**SCO4316, DNA helicase, Streptomyces coelicolor**

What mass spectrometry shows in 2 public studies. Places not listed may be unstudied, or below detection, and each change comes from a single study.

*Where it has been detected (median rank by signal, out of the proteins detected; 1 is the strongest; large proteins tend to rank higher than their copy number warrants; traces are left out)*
cultured cells [#1100 of 1800 (1 study)]

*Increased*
strain 2H1I vs wild type, in Streptomyces coelicolor colonies grown on SFM agar: 3.5-fold (n=3)
strain 9H1A vs wild type, in Streptomyces coelicolor colonies grown on SFM agar: 4.4-fold (n=3)